Amino acids and biogenic amines in the gut of control honeybee workers (Apis mellifera)

Whole guts, with the honey crop removed, were dissected from marked adult honeybee workers in control observation hives that received sucrose solution without any plant protection product. The bees were sampled three days after the other hives received a single feeding of plant protection products. Amino acids and a few biogenic amines were quantified by targeted LC-MS/MS after phenyl isothiocyanate derivatization, and three guts were pooled per sample.

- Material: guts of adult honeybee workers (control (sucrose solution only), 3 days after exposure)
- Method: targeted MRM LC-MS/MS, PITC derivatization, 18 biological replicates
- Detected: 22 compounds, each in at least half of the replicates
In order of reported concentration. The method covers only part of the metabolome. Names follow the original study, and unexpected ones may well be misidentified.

- Aspartic acid
- Glutamic acid
- Glycine
- Alanine
- GABA
- Leucine
- Glutamine
- Asparagine
- Valine
- Lysine
- Isoleucine
- Arginine
- Histidine
- Serine
- Threonine
- Tyrosine
- Phenylalanine
- Ornithine
- Methionine
- Kynurenine
- Tyramine
- Serotonin

Aspartate and glutamate lead the list, and GABA is about as abundant as alanine. The extract covers the whole gut, including its contents and resident microbiota, and not only host tissue.